Title: Caenorhabditis elegans Ground-like domain-containing protein (grl-7) [O18015]

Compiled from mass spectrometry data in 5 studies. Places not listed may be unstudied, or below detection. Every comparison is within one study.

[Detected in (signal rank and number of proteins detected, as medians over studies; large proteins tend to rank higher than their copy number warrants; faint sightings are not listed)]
whole organism	no. 2400 of 5300 (1 study)
whole body	no. 2800 of 4900 (2 studies, 2100 to 3400)
young adult	no. 3400 of 4900 (1 study)

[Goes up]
whole Caenorhabditis elegans worms | ufd-3 mutant vs wild type | 2.1× (n=3)

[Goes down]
whole adult C. elegans worms | day 15 vs day 1 of adulthood, wild type | quantified only in WT day 1 (n=4)